**LOC106610502 Collagen alpha-1(I) chain-like, Salmo salar**

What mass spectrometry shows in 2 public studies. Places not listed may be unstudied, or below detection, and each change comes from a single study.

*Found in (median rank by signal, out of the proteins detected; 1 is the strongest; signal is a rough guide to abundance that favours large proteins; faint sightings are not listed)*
  foodcrust  rank 26 of 190 (1 study)
  telencephalon  rank 900 of 9700 (1 study)
  pituitary gland  rank 2300 of 9400 (1 study)
  optic tectum  rank 2800 of 9400 (1 study)
  cerebellum  rank 3500 of 9300 (1 study)